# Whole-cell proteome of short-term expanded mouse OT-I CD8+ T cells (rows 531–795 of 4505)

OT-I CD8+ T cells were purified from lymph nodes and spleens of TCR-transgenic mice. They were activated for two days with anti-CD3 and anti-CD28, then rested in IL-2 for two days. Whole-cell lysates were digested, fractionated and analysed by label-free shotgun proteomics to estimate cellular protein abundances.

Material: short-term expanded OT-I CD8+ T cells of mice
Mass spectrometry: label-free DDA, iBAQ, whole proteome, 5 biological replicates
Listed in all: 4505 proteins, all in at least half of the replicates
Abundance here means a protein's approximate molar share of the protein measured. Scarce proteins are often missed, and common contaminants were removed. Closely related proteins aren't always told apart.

Sash3 SAM and SH3 domain-containing protein 3 [Q8K352]	250 ppm
Sf1 Splicing factor 1 [Q64213]	250 ppm
Psmc4 26S proteasome regulatory subunit 6B [P54775]	250 ppm
Sh3kbp1 SH3 domain-containing kinase-binding protein 1 [Q8R550]	250 ppm
Sumo1 Small ubiquitin-related modifier 1 [P63166]	250 ppm
Txnl1 Thioredoxin-like protein 1 [Q8CDN6]	250 ppm
Rcc1 Regulator of chromosome condensation [Q8VE37]	250 ppm
Mat2a S-adenosylmethionine synthase isoform type-2 [Q3THS6]	250 ppm
Hmga1 High mobility group protein HMG-I/HMG-Y [P17095]	250 ppm
Hadhb Trifunctional enzyme subunit beta, mitochondrial [Q99JY0]	250 ppm
Ak2 Adenylate kinase 2, mitochondrial [Q9WTP6]	250 ppm
Bax Apoptosis regulator BAX [Q07813]	250 ppm
Runx3 Runt-related transcription factor 3 [Q64131]	250 ppm
Ndufb4 NADH dehydrogenase [ubiquinone] 1 beta subcomplex subunit 4 [Q9CQC7]	250 ppm
Cbfb Core-binding factor subunit beta [Q08024]	250 ppm
Prpf19 Pre-mRNA-processing factor 19 [Q99KP6]	250 ppm
Magoh/Magohb Protein mago nashi homolog [P61327]	250 ppm
Anxa5 Annexin A5 [P48036]	250 ppm
Psmd3 26S proteasome non-ATPase regulatory subunit 3 [P14685]	250 ppm
Hmgb3 High mobility group protein B3 [O54879]	250 ppm
Pfdn2 Prefoldin subunit 2 [O70591]	250 ppm
Eif1 Eukaryotic translation initiation factor 1 [P48024]	250 ppm
Aprt Adenine phosphoribosyltransferase [P08030]	250 ppm
Psmb4 Proteasome subunit beta type-4 [P99026]	240 ppm
Tgtp1/Tgtp2 T-cell-specific guanine nucleotide triphosphate-binding protein 1 [Q62293]	240 ppm
Iqgap1 Ras GTPase-activating-like protein IQGAP1 [Q9JKF1]	240 ppm
Eloc Elongin-C [P83940]	240 ppm
Gmfg Glia maturation factor gamma [Q9ERL7]	240 ppm
Bola2 BolA-like protein 2 [Q8BGS2]	240 ppm
Pgrmc1 Membrane-associated progesterone receptor component 1 [O55022]	240 ppm
Snrpa U1 small nuclear ribonucleoprotein A [Q62189]	240 ppm
Sun2 SUN domain-containing protein 2 [Q8BJS4]	240 ppm
Jpt1 Jupiter microtubule associated homolog 1 [P97825]	240 ppm
Fubp1 Far upstream element-binding protein 1 [Q3TUE1]	240 ppm
Pfdn4 Prefoldin subunit 4 [E9Q6U4]	240 ppm
Sugt1 Protein SGT1 homolog [Q9CX34]	240 ppm
Cyc1 Cytochrome c1, heme protein, mitochondrial [Q9D0M3]	230 ppm
Ssr1 Translocon-associated protein subunit alpha [Q9CY50]	230 ppm
Rpn1 Dolichyl-diphosphooligosaccharide--protein glycosyltransferase subunit 1 [Q91YQ5]	230 ppm
Chtop Chromatin target of PRMT1 protein [Q9CY57]	230 ppm
Nudc Nuclear migration protein nudC [O35685]	230 ppm
Capza2 F-actin-capping protein subunit alpha-2 [P47754]	230 ppm
Dnaja1 DnaJ homolog subfamily A member 1 [P63037]	230 ppm
Aimp1 Aminoacyl tRNA synthase complex-interacting multifunctional protein 1 [P31230]	230 ppm
Ppp1ca Serine/threonine-protein phosphatase PP1-alpha catalytic subunit [P62137]	230 ppm
Ppp1r12a Protein phosphatase 1 regulatory subunit 12A [Q9DBR7]	220 ppm
Fermt3 Fermitin family homolog 3 [Q8K1B8]	220 ppm
Smc2 Structural maintenance of chromosomes protein 2 [Q8CG48]	220 ppm
Ppil1 Peptidyl-prolyl cis-trans isomerase-like 1 [Q9D0W5]	220 ppm
Flna Filamin-A [Q8BTM8]	220 ppm
Prkcsh Glucosidase 2 subunit beta [O08795]	220 ppm
U2af2 Splicing factor U2AF 65 kDa subunit [P26369]	220 ppm
Myo1g Unconventional myosin-Ig [Q5SUA5]	220 ppm
Psme3 Proteasome activator complex subunit 3 [P61290]	220 ppm
Eif3c Eukaryotic translation initiation factor 3 subunit C [Q8R1B4]	220 ppm
Rbm39 RNA-binding protein 39 [Q8VH51]	220 ppm
Glrx Glutaredoxin-1 [Q9QUH0]	220 ppm
Ptbp3 Polypyrimidine tract-binding protein 3 [Q8BHD7]	220 ppm
Prps2 Ribose-phosphate pyrophosphokinase 2 [Q9CS42]	220 ppm
Arhgef1 Rho guanine nucleotide exchange factor 1 [Q61210]	220 ppm
Pdcd6ip Programmed cell death 6-interacting protein [Q9WU78]	220 ppm
Ganab Neutral alpha-glucosidase AB [Q8BHN3]	220 ppm
Mapk1 Mitogen-activated protein kinase 1 [P63085]	220 ppm
Gbp2 Guanylate-binding protein 2 [Q9Z0E6]	220 ppm
Pfdn1 Prefoldin subunit 1 [Q9CWM4]	220 ppm
Sri Sorcin [Q6P069]	220 ppm
Cmpk1 UMP-CMP kinase [Q9DBP5]	220 ppm
Fkbp4 Peptidyl-prolyl cis-trans isomerase FKBP4 [P30416]	220 ppm
Snrpb/Snrpn Small nuclear ribonucleoprotein-associated protein B [P27048]	220 ppm
Psmd6 26S proteasome non-ATPase regulatory subunit 6 [Q99JI4]	220 ppm
Wars1 Tryptophan--tRNA ligase, cytoplasmic [P32921]	220 ppm
Hsd17b10 3-hydroxyacyl-CoA dehydrogenase type-2 [O08756]	220 ppm
Lsm3 U6 snRNA-associated Sm-like protein LSm3 [P62311]	210 ppm
Uqcr10 Cytochrome b-c1 complex subunit 9 [Q8R1I1]	210 ppm
Fasn Fatty acid synthase [P19096]	210 ppm
Ftl1 Ferritin light chain 1 [P29391]	210 ppm
Ptges3 Prostaglandin E synthase 3 [Q9R0Q7]	210 ppm
Ddx17 Probable ATP-dependent RNA helicase DDX17 [Q501J6]	210 ppm
Pfdn6 Prefoldin subunit 6 [Q03958]	210 ppm
Pycard Apoptosis-associated speck-like protein containing a CARD [Q9EPB4]	210 ppm
Cd247 T-cell surface glycoprotein CD3 zeta chain [P24161]	210 ppm
Dhx15 ATP-dependent RNA helicase DHX15 [O35286]	210 ppm
Nudt21 Cleavage and polyadenylation specificity factor subunit 5 [Q9CQF3]	210 ppm
Eif2s2 Eukaryotic translation initiation factor 2 subunit 2 [Q99L45]	210 ppm
Api5 Apoptosis inhibitor 5 [O35841]	210 ppm
Eif3i Eukaryotic translation initiation factor 3 subunit I [Q9QZD9]	210 ppm
Sf3b2 Splicing factor 3B subunit 2 [Q3UJB0]	210 ppm
Creb1 Cyclic AMP-responsive element-binding protein 1 [Q01147]	210 ppm
Snrpb2 U2 small nuclear ribonucleoprotein B'' [Q9CQI7]	210 ppm
Tcea1 Transcription elongation factor A protein 1 [P10711]	210 ppm
Rpa1 Replication protein A 70 kDa DNA-binding subunit [Q8VEE4]	210 ppm
Stk4 Serine/threonine-protein kinase 4 [Q9JI11]	210 ppm
Selenoh Selenoprotein H [Q3UQA7]	210 ppm
Chordc1 Cysteine and histidine-rich domain-containing protein 1 [Q9D1P4]	210 ppm
Dld Dihydrolipoyl dehydrogenase, mitochondrial [O08749]	210 ppm
Rpn2 Dolichyl-diphosphooligosaccharide--protein glycosyltransferase subunit 2 [Q9DBG6]	210 ppm
Banf1 Barrier-to-autointegration factor [O54962]	200 ppm
Gars1 Glycine--tRNA ligase [Q9CZD3]	200 ppm
Pdhb Pyruvate dehydrogenase E1 component subunit beta, mitochondrial [Q9D051]	200 ppm
Slc25a4 ADP/ATP translocase 1 [P48962]	200 ppm
Psmd12 26S proteasome non-ATPase regulatory subunit 12 [Q9D8W5]	200 ppm
Psmb9 Proteasome subunit beta type-9 [P28076]	200 ppm
Bin2 Bridging integrator 2 [D3Z6Q9]	200 ppm
Cdv3 Protein CDV3 [Q4VAA2]	200 ppm
Eprs1 Bifunctional glutamate/proline--tRNA ligase [Q8CGC7]	200 ppm
A0A087WQH8	200 ppm
Rab8b Ras-related protein Rab-8B [P61028]	200 ppm
Smarca5 SWI/SNF-related matrix-associated actin-dependent regulator of chromatin subfamily A member 5 [Q91ZW3]	200 ppm
Rae1 mRNA export factor [Q8C570]	200 ppm
Cd3e T-cell surface glycoprotein CD3 epsilon chain [P22646]	200 ppm
Thrap3 Thyroid hormone receptor-associated protein 3 [Q569Z6]	200 ppm
Mthfd1l Monofunctional C1-tetrahydrofolate synthase, mitochondrial [Q3V3R1]	200 ppm
Pgls 6-phosphogluconolactonase [Q9CQ60]	200 ppm
Rab5c Ras-related protein Rab-5C [P35278]	190 ppm
Nsfl1c NSFL1 cofactor p47 [Q9CZ44]	190 ppm
Got1 Aspartate aminotransferase, cytoplasmic [P05201]	190 ppm
Psmc5 26S proteasome regulatory subunit 8 [P62196]	190 ppm
Eftud2 116 kDa U5 small nuclear ribonucleoprotein component [O08810]	190 ppm
Vdac3 Non-selective voltage-gated ion channel VDAC3 [Q60931]	190 ppm
Septin9 Septin-9 [Q80UG5]	190 ppm
Psma6 Proteasome subunit alpha type-6 [Q9QUM9]	190 ppm
Pdcd6 Programmed cell death protein 6 [P12815]	190 ppm
Me2 NAD-dependent malic enzyme, mitochondrial [Q99KE1]	190 ppm
Abracl Costars family protein ABRACL [Q4KML4]	190 ppm
Atp5pf ATP synthase peripheral stalk subunit F6, mitochondrial [P97450]	190 ppm
Tfrc Transferrin receptor protein 1 [Q62351]	190 ppm
Nans N-acetylneuraminate-9-phosphate synthase [Q99J77]	190 ppm
Rac1/Rac3 Ras-related C3 botulinum toxin substrate 1 [P63001]	190 ppm
Smc4 Structural maintenance of chromosomes protein 4 [Q8CG47]	190 ppm
Eif3d Eukaryotic translation initiation factor 3 subunit D [O70194]	190 ppm
Tuba4a Tubulin alpha-4A chain [P68368]	190 ppm
Ebna1bp2 Probable rRNA-processing protein EBP2 [Q9D903]	190 ppm
Pyhin1/Ifi214 Pyrin and HIN domain-containing protein 1 [Q8BV49]	190 ppm
Slc3a2 Amino acid transporter heavy chain SLC3A2 [P10852]	190 ppm
Sf3b1 Splicing factor 3B subunit 1 [Q99NB9]	190 ppm
Ddt D-dopachrome decarboxylase [O35215]	190 ppm
Ndufb10 NADH dehydrogenase [ubiquinone] 1 beta subcomplex subunit 10 [Q9DCS9]	190 ppm
Bdh1 D-beta-hydroxybutyrate dehydrogenase, mitochondrial [Q80XN0]	190 ppm
Sars1 Serine--tRNA ligase, cytoplasmic [P26638]	190 ppm
Immt MICOS complex subunit Mic60 [Q8CAQ8]	180 ppm
Lta4h Leukotriene A-4 hydrolase [P24527]	180 ppm
Supt16h FACT complex subunit SPT16 [Q920B9]	180 ppm
Rrm1 Ribonucleoside-diphosphate reductase large subunit [P07742]	180 ppm
Dnajc8 DnaJ homolog subfamily C member 8 [Q6NZB0]	180 ppm
Itgb2 Integrin beta-2 [P11835]	180 ppm
Fth1 Ferritin heavy chain [P09528]	180 ppm
Rnps1 RNA-binding protein with serine-rich domain 1 [Q99M28]	180 ppm
Ahsa1 Activator of 90 kDa heat shock protein ATPase homolog 1 [Q8BK64]	180 ppm
Septin2 Septin-2 [P42208]	180 ppm
Tomm34 Mitochondrial import receptor subunit TOM34 [Q9CYG7]	180 ppm
Efhd2 EF-hand domain-containing protein D2 [Q9D8Y0]	180 ppm
Grb2 Growth factor receptor-bound protein 2 [Q60631]	180 ppm
Elob Elongin-B [P62869]	180 ppm
Eif3g Eukaryotic translation initiation factor 3 subunit G [Q9Z1D1]	180 ppm
Eif3b Eukaryotic translation initiation factor 3 subunit B [Q8JZQ9]	180 ppm
Adsl Adenylosuccinate lyase [P54822]	180 ppm
Prkar1a cAMP-dependent protein kinase type I-alpha regulatory subunit [Q9DBC7]	180 ppm
Nars1 Asparagine--tRNA ligase, cytoplasmic [Q8BP47]	180 ppm
Ywhaq 14-3-3 protein theta [P68254]	180 ppm
Srm Spermidine synthase [Q64674]	170 ppm
Mtpn Myotrophin [P62774]	170 ppm
Rars1 Arginine--tRNA ligase, cytoplasmic [Q9D0I9]	170 ppm
Rab10 Ras-related protein Rab-10 [P61027]	170 ppm
Mta2 Metastasis-associated protein MTA2 [Q9R190]	170 ppm
Pfkl ATP-dependent 6-phosphofructokinase, liver type [P12382]	170 ppm
Pdcd4 Programmed cell death protein 4 [Q61823]	170 ppm
Vapa Vesicle-associated membrane protein-associated protein A [Q9WV55]	170 ppm
Snd1 Staphylococcal nuclease domain-containing protein 1 [Q78PY7]	170 ppm
Ddx39a ATP-dependent RNA helicase DDX39A [Q8VDW0]	170 ppm
Kpna2 Importin subunit alpha-1 [P52293]	170 ppm
Dynll1 Dynein light chain 1, cytoplasmic [P63168]	170 ppm
Gart Trifunctional purine biosynthetic protein adenosine-3 [Q64737]	170 ppm
Trap1 Heat shock protein 75 kDa, mitochondrial [Q9CQN1]	170 ppm
S100a13 Protein S100-A13 [P97352]	170 ppm
Sting1 Stimulator of interferon genes protein [Q3TBT3]	170 ppm
Abce1 ATP-binding cassette sub-family E member 1 [P61222]	170 ppm
Cbx1 Chromobox protein homolog 1 [P83917]	170 ppm
Nudt5 ADP-sugar pyrophosphatase [Q9JKX6]	170 ppm
RTRAF RNA transcription, translation and transport factor protein [Q9CQE8]	170 ppm
Il16 Pro-interleukin-16 [O54824]	170 ppm
Hnrnpdl Heterogeneous nuclear ribonucleoprotein D-like [Q9Z130]	170 ppm
Naa50 N-alpha-acetyltransferase 50 [Q6PGB6]	170 ppm
Poldip3 Polymerase delta-interacting protein 3 [Q8BG81]	170 ppm
Psmd4 26S proteasome non-ATPase regulatory subunit 4 [O35226]	170 ppm
Rpa2 Replication protein A 32 kDa subunit [Q62193]	170 ppm
Fkbp2 Peptidyl-prolyl cis-trans isomerase FKBP2 [P45878]	170 ppm
Esd S-formylglutathione hydrolase [Q9R0P3]	160 ppm
Fdps Farnesyl pyrophosphate synthase [Q920E5]	160 ppm
Gpx1 Glutathione peroxidase 1 [P11352]	160 ppm
Stk26 Serine/threonine-protein kinase 26 [Q99JT2]	160 ppm
Cd47 Leukocyte surface antigen CD47 [Q61735]	160 ppm
Raver1 Ribonucleoprotein PTB-binding 1 [Q9CW46]	160 ppm
Sae1 SUMO-activating enzyme subunit 1 [Q9R1T2]	160 ppm
Eif3e Eukaryotic translation initiation factor 3 subunit E [P60229]	160 ppm
Snrnp40 U5 small nuclear ribonucleoprotein 40 kDa protein [Q6PE01]	160 ppm
Rad23b UV excision repair protein RAD23 homolog B [P54728]	160 ppm
Sf3b3 Splicing factor 3B subunit 3 [Q921M3]	160 ppm
Rfc4 Replication factor C subunit 4 [Q99J62]	160 ppm
Sf3a3 Splicing factor 3A subunit 3 [Q9D554]	160 ppm
Psmd13 26S proteasome non-ATPase regulatory subunit 13 [Q9WVJ2]	160 ppm
Sf3a1 Splicing factor 3A subunit 1 [Q8K4Z5]	160 ppm
Dynlt1 Dynein light chain Tctex-type 1 [P51807]	160 ppm
Csnk2a1 Casein kinase II subunit alpha [Q60737]	160 ppm
Septin6 Septin-6 [Q9R1T4]	160 ppm
Aip AH receptor-interacting protein [O08915]	160 ppm
Cyrib CYFIP-related Rac1 interactor B [Q921M7]	160 ppm
Acaa1a 3-ketoacyl-CoA thiolase A, peroxisomal [Q921H8]	160 ppm
Impa1 Inositol monophosphatase 1 [O55023]	160 ppm
Mars1 Methionine--tRNA ligase, cytoplasmic [Q68FL6]	160 ppm
Strap Serine-threonine kinase receptor-associated protein [Q9Z1Z2]	160 ppm
Ndufa8 NADH dehydrogenase [ubiquinone] 1 alpha subcomplex subunit 8 [Q9DCJ5]	160 ppm
Spcs3 Signal peptidase complex subunit 3 [Q6ZWQ7]	160 ppm
Rab2a Ras-related protein Rab-2A [P53994]	150 ppm
Hypk Huntingtin-interacting protein K [Q9CR41]	150 ppm
Dnmt1 Cytosine-specific methyltransferase [Q3UHZ3]	150 ppm
Ywhag 14-3-3 protein gamma [P61982]	150 ppm
Eny2 Transcription and mRNA export factor ENY2 [Q9JIX0]	150 ppm
Oxct1 Succinyl-CoA:3-ketoacid coenzyme A transferase 1, mitochondrial [Q9D0K2]	150 ppm
Chchd3 MICOS complex subunit Mic19 [Q9CRB9]	150 ppm
Eif4b Eukaryotic translation initiation factor 4B [Q8BGD9]	150 ppm
Pcbp2 Poly(rC)-binding protein 2 [Q61990]	150 ppm
Suclg1 Succinate--CoA ligase [ADP/GDP-forming] subunit alpha, mitochondrial [Q9WUM5]	150 ppm
Tap2 Antigen peptide transporter 2 [P36371]	150 ppm
Eif3l Eukaryotic translation initiation factor 3 subunit L [Q8QZY1]	150 ppm
Acot7 Cytosolic acyl coenzyme A thioester hydrolase [Q91V12]	150 ppm
G6pdx Glucose-6-phosphate 1-dehydrogenase X [Q00612]	150 ppm
Bclaf1 Bcl-2-associated transcription factor 1 [Q8K019]	150 ppm
Dkc1 H/ACA ribonucleoprotein complex subunit DKC1 [Q9ESX5]	150 ppm
Erp29 Endoplasmic reticulum resident protein 29 [P57759]	150 ppm
Ssbp1 Single-stranded DNA-binding protein, mitochondrial [Q9CYR0]	150 ppm
Manf Mesencephalic astrocyte-derived neurotrophic factor [Q9CXI5]	150 ppm
Nudcd2 NudC domain-containing protein 2 [Q9CQ48]	150 ppm
Ass1 Argininosuccinate synthase [P16460]	150 ppm
Ddx6 Probable ATP-dependent RNA helicase DDX6 [P54823]	150 ppm
Casp3 Caspase-3 [P70677]	150 ppm
Ube2v2 Ubiquitin-conjugating enzyme E2 variant 2 [Q9D2M8]	150 ppm
Ppm1g Protein phosphatase 1G [Q61074]	150 ppm
Dcps m7GpppX diphosphatase [Q9DAR7]	150 ppm
Ubap2l Ubiquitin-associated protein 2-like [Q80X50]	150 ppm
Arf6 ADP-ribosylation factor 6 [P62331]	150 ppm
Sh2d1a SH2 domain-containing protein 1A [O88890]	150 ppm
Pura Transcriptional activator protein Pur-alpha [P42669]	150 ppm
Snw1 SNW domain-containing protein 1 [Q9CSN1]	150 ppm
Srsf10 Serine/arginine-rich splicing factor 10 [Q9R0U0]	150 ppm
Hyou1 Hypoxia up-regulated protein 1 [Q9JKR6]	150 ppm
Pfdn5 Prefoldin subunit 5 [Q9WU28]	150 ppm
Mtap S-methyl-5'-thioadenosine phosphorylase [Q9CQ65]	150 ppm
Tfam Transcription factor A, mitochondrial [P40630]	150 ppm
Hk1 Hexokinase-1 [P17710]	150 ppm
Nup210 Nuclear pore membrane glycoprotein 210 [Q9QY81]	150 ppm
Psip1 PC4 and SFRS1-interacting protein [Q99JF8]	150 ppm
Top1 DNA topoisomerase 1 [Q04750]	150 ppm
Rpa3 Replication protein A 14 kDa subunit [Q9CQ71]	150 ppm
Puf60 Poly(U)-binding-splicing factor PUF60 [Q3UEB3]	150 ppm
Bsg Basigin [P18572]	150 ppm
Rer1 Protein RER1 [Q9CQU3]	150 ppm
1810009A15Rik Uncharacterized protein C11orf98 homolog [Q9D937]	140 ppm
Cwc15 Spliceosome-associated protein CWC15 homolog [Q9JHS9]	140 ppm
Elp6 Elongator complex protein 6 [Q8BK75]	140 ppm
Cad Multifunctional protein CAD [B2RQC6]	140 ppm
Arhgap45 Rho GTPase-activating protein 45 [Q3TBD2]	140 ppm
Eif3h Eukaryotic translation initiation factor 3 subunit H [Q91WK2]	140 ppm
Ilf2 Interleukin enhancer-binding factor 2 [Q9CXY6]	140 ppm
Idh3b Isocitrate dehydrogenase [NAD] subunit, mitochondrial [Q91VA7]	140 ppm
Acp1 Low molecular weight phosphotyrosine protein phosphatase [Q9D358]	140 ppm